Homo sapiens ANKRD42 Ankyrin repeat domain-containing protein 42

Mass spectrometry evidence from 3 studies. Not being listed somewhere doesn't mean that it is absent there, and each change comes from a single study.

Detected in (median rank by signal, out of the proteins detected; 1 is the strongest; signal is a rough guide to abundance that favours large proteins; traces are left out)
- nasal epithelium ALI culture [#2700 of 4300 (1 study)]
- nasal epithelium ALI culture (Homo sapiens with Severe acute respiratory syndrome coronavirus 2) [#2800 of 4300 (1 study)]
- HT-1080 cells [#6100 of 8900 (1 study)]

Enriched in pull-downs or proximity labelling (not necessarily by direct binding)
- Env BioID vs negative control [BioID proximity-labelled proteins from human T-REx HEK293 cells]: 6.2-fold (n=4)